== COIL, Coilin in Gallus gallus ==

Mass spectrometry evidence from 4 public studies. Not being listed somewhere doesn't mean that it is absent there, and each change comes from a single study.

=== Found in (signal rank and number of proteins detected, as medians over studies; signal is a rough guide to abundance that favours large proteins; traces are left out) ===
* midbrain: rank 2200 of 5800 (1 study)
* DT40 cells: rank 2600 of 5100 (2 studies, 2400 to 2900)
* bursa of Fabricius (Gallus gallus with Reticuloendotheliosis virus): rank 2900 of 5600 (1 study)

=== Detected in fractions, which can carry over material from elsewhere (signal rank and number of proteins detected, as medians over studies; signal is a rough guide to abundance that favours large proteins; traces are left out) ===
* DT40 cells, chromatin: rank 280 of 4200 (1 study)